**SPBC530.07c, Uncharacterized protein C530.07c, Schizosaccharomyces pombe [O59743]**

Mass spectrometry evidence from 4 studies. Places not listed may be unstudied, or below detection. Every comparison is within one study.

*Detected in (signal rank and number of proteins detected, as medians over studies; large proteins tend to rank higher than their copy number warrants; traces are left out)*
- cultured cells; #190 of 2400 (3 studies, 160 to 2200)

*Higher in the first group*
- culture medium of Schizosaccharomyces pombe cells grown in defined synthetic medium for 12 h | phosphate starvation for 12 h vs phosphate-replete medium | 4.8-fold (n=3)

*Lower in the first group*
- fission yeast p41-nmt1:slp1 cells grown in EMM | thiamine (3 h, slp1 repression) vs no thiamine (3 h) | 2.1-fold (n=4)
- fission yeast p41-nmt1:slp1 cells grown in EMM | thiamine (4 h, slp1 repression) vs 0 h | 2.9-fold (n=4)
- fission yeast p41-nmt1:slp1 cells grown in EMM | thiamine (5 h, slp1 repression) vs 0 h | 3.9-fold (n=4)
- fission yeast p41-nmt1:slp1 cells grown in EMM | thiamine (6 h, slp1 repression) vs 0 h | 4.9-fold (n=4)